Glycine max LOC100500353 – Imidazole glycerol phosphate synthase hisHF

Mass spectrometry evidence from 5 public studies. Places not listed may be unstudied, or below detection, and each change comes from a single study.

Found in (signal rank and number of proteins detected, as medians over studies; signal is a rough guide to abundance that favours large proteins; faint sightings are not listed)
leaf (Glycine max with Tetranychus urticae)	#200 of 840 (1 study)
leaf	#790 of 4000 (2 studies, 96 to 1500)
root	#940 of 5500 (1 study)
alternative protein food	#930 of 4300 (1 study)
tofu	#680 of 1300 (1 study)
miso (microbial community with Glycine max)	#750 of 1200 (1 study)